Lipids in stomach contents of control C57BL/6 mice

Stomach luminal contents were collected from C57BL/6 mice given vehicle drinking water for 24 hours, as controls in a study of oral amoxicillin. They were analysed by a late-eluting reversed-phase LC-MS/MS method in positive ion mode, which captures less polar compounds such as phospholipids, sphingolipids, glycerolipids, long-chain acylcarnitines, sterols and tocopherols.

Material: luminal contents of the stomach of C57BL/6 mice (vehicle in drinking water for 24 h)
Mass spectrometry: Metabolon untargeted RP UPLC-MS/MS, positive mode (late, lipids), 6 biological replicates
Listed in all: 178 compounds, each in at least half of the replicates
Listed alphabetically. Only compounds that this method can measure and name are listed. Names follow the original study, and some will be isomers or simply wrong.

name	found_in
1-Deoxysphinganine	6/6
Afromosin	6/6
alpha-Tocopherol	6/6
alpha-Tocopherol acetate	6/6
alpha-Tocotrienol	6/6
Arachidonoyl ethanolamide	6/6
beta-Cryptoxanthin	5/6
beta-Sitosterol	6/6
Biliverdin	3/6
Campesterol	5/6
CAR 12:0	6/6
CAR 12:1	4/6
CAR 14:0	6/6
CAR 16:0	6/6
CAR 16:1 (tentative)	5/6
CAR 17:0 (tentative)	6/6
CAR 18:0	6/6
CAR 18:1	6/6
CAR 18:2 (tentative)	6/6
CAR 18:3 (tentative)	4/6
CAR 20:0 (tentative)	5/6
CAR 20:1 (tentative)	5/6
CAR 20:2 (tentative)	5/6
CAR 20:3 (tentative)	4/6
CAR 20:4	5/6
CAR 8:0	5/6
Carotene diol	6/6
Cer 18:0;O2/16:0	6/6
Cer 18:0;O2/18:0 (tentative)	5/6
Cer 18:0;O3/16:0	6/6
Cer 18:1;O2/16:0;OH	6/6
Cer 18:1;O2/18:0 (tentative)	6/6
Cer 18:1;O2/18:1 (tentative)	5/6
Cer 20:1;O2/20:0 (tentative)	6/6
Cer 32:1;O2 (tentative)	6/6
Cer 34:2;O2 (tentative)	6/6
Cer 35:1;O2 (tentative)	3/6
Cer 42:3;O2 (tentative)	5/6
Cer t18:0/18:0 (tentative)	3/6
Cholest-4-en-3-one	6/6
Cholesterol	6/6
Dehydrophytosphingosine (tentative)	6/6
delta-Tocopherol	6/6
DG 16:0_18:2 (tentative)	6/6
DG 16:0_18:3 (tentative)	6/6
DG 16:0_20:4 (tentative)	5/6
DG 18:0_18:2 (tentative)	5/6
DG 18:1_18:1 (tentative)	6/6
DG 18:1_18:2	6/6
DG 18:1_20:4 (tentative)	6/6
DG 18:2_18:2 (tentative)	6/6
DG 18:2_18:3 (tentative)	6/6
DG 18:2_20:4 (tentative)	6/6
DG 18:2_22:6 (tentative)	6/6
DG 34:3 (tentative)	6/6
DGDG 16:0/18:2 (tentative)	6/6
DGDG 16:0/18:3	6/6
DGDG 18:2/18:2 (tentative)	6/6
DGDG 18:2/18:3 (tentative)	6/6
DGDG 18:3/18:3	6/6
FAHFA 18:2/18:0 (tentative)	5/6
gamma-Tocopherol or beta-Tocopherol	6/6
gamma-Tocotrienol	6/6
Glycitein	6/6
Heme	6/6
Heptadecanoyl ethanolamide (tentative)	6/6
HexCer 18:1;O2/16:0	6/6
Lignoceroyl ethanolamide (tentative)	6/6
Linolenoyl ethanolamide	5/6
Linoleoylcholine (tentative)	6/6
LPC 14:0	6/6
LPC 16:0	6/6
LPC 16:1 (tentative)	6/6
LPC 18:1	6/6
LPC 18:2	6/6
LPC 18:3 (tentative)	6/6
LPC 20:0	6/6
LPC 20:1 (tentative)	6/6
LPC 22:0	6/6
LPC 22:1 (tentative)	3/6
LPC 24:0	6/6
LPC 24:1 (tentative)	6/6
LPC 26:0 (tentative)	4/6
LPC O-16:0	6/6
LPC O-18:0 (tentative)	6/6
LPE 16:0	6/6
LPE O-16:0 (tentative)	5/6
LPE P-16:0 (tentative)	6/6
LPE P-18:0 (tentative)	6/6
MGDG 16:0_18:2 (tentative)	6/6
MGDG 18:2/18:2 (tentative)	6/6
NAE 22:0 (tentative)	5/6
Oleoylcholine	6/6
Palmitoleoyl ethanolamide (tentative)	6/6
Palmitoyl ethanolamide	6/6
Palmitoylcholine	6/6
PC 14:0/16:0	6/6
PC 14:0/20:4 (tentative)	6/6
PC 15:0/18:2 (tentative)	6/6
PC 16:0/15:0 (tentative)	6/6
PC 16:0/16:0	6/6
PC 16:0/16:1 (tentative)	6/6
PC 16:0/18:0	6/6
PC 16:0/18:1	6/6
PC 16:0/18:2	6/6
PC 16:0/20:3 (tentative)	5/6
PC 16:0/20:4	6/6
PC 16:0/20:5 (tentative)	6/6
PC 16:0/22:6	6/6
PC 17:0/18:1 (tentative)	6/6
PC 17:0/20:4 (tentative)	4/6
PC 18:0/18:1	6/6
PC 18:0/18:2 (tentative)	6/6
PC 18:0/22:5 (tentative)	6/6
PC 18:0/22:6	6/6
PC 18:1/18:2 (tentative)	6/6
PC 18:1/22:6 (tentative)	6/6
PC 18:2/18:2	6/6
PC 18:2/18:3 (tentative)	6/6
PC 18:2/20:4 (tentative)	6/6
PC O-16:0/16:0 (tentative)	6/6
PC O-16:0/18:2 (tentative)	6/6
PC O-18:0/20:4 (tentative)	3/6
PC P-16:0/16:1 (tentative)	6/6
PC P-16:0/18:1 (tentative)	6/6
PC P-16:0/18:2 (tentative)	6/6
PC P-16:0/20:4 (tentative)	6/6
PC P-16:0/22:6 (tentative)	6/6
PE 16:0/16:1 (tentative)	6/6
PE 16:0/18:1	6/6
PE 16:0/18:2	6/6
PE 16:0/20:4 (tentative)	6/6
PE 16:0/22:6 (tentative)	6/6
PE 16:0_16:0 (tentative)	6/6
PE 18:0/18:1	6/6
PE 18:1/18:2 (tentative)	6/6
PE 18:1/22:6 (tentative)	4/6
PE 18:2_18:2 (tentative)	6/6
PE P-16:0/18:1 (tentative)	6/6
PE P-16:0/18:2 (tentative)	6/6
PE P-16:0/20:4 (tentative)	6/6
PE P-16:0/22:6 (tentative)	6/6
PE P-18:0/18:1	6/6
PE P-18:0/20:4 (tentative)	6/6
PG 16:0_16:0	6/6
PG 16:0_18:1	6/6
Pheophorbide A	6/6
Pheophytin a	6/6
PI 16:0/18:1 (tentative)	6/6
PI 16:0/18:2	6/6
PI 16:0/20:4 (tentative)	5/6
PI 18:0/18:2	6/6
PI 18:0/20:4	6/6
PI 18:0_20:3 (tentative)	3/6
PI 18:0_22:6 (tentative)	3/6
Protoporphyrin IX	6/6
PS 18:0_18:1	6/6
SM 18:0;O2/16:0 (tentative)	6/6
SM 18:1;O2/14:0 or SM 16:1;O2/16:0 (tentative)	6/6
SM 18:1;O2/16:0;O (tentative)	6/6
SM 18:1;O2/18:0	6/6
SM 18:1;O2/22:0 (tentative)	6/6
SM 18:1;O2/22:1 or SM 18:2;O2/22:0 or SM 16:1;O2/24:1 (tentative)	6/6
SM 18:1;O2/24:0	6/6
SM 18:1;O2/24:1 or SM 18:2;O2/24:0 (tentative)	6/6
SM 18:2;O2/16:0 or SM 18:1;O2/16:1 (tentative)	5/6
SM 34:1;O2	6/6
SM 36:0;O2 (tentative)	4/6
SM 38:1;O2 (tentative)	6/6
SM 42:3;O2 (tentative)	6/6
SPB 16:1;O2 (tentative)	5/6
SPH 17:1;O2	6/6
Sphingadienine	6/6
Sphinganine	6/6
Sphingosine	6/6
Stearoyl ethanolamide	6/6
Stearoylcholine (tentative)	6/6
Stigmastadienone	6/6

Part of the list reflects plant-based chow: galactolipids (MGDG and DGDG), the phytosterols beta-sitosterol and campesterol, and the chlorophyll breakdown products pheophytin a and pheophorbide A. Alpha-tocopherol acetate, the synthetic vitamin E form added to feed, also appears, along with host phospholipids and sphingomyelins.